# FA 16:4

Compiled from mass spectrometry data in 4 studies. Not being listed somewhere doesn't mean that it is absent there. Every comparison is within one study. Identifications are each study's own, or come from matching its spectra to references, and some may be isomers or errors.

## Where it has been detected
* cerebellum (Mus musculus): 2 studies
* cerebral cortex (Mus musculus): 2 studies
* hippocampus (Mus musculus): 2 studies
* hypothalamus (Mus musculus): 2 studies
* medulla (Mus musculus): 2 studies
* left ventricle (Homo sapiens): 1 study
* adrenal gland (Mus musculus): 1 study
* brown adipose tissue (Mus musculus): 1 study
* feces (Mus musculus): 1 study
* kidney (Mus musculus): 1 study
* small intestine (Mus musculus): 1 study
* white adipose tissue (Mus musculus): 1 study
* basal ganglia (Mus musculus): 1 study
* midbrain (Mus musculus): 1 study
* olfactory bulb (Mus musculus): 1 study
* pons (Mus musculus): 1 study
* thalamus (Mus musculus): 1 study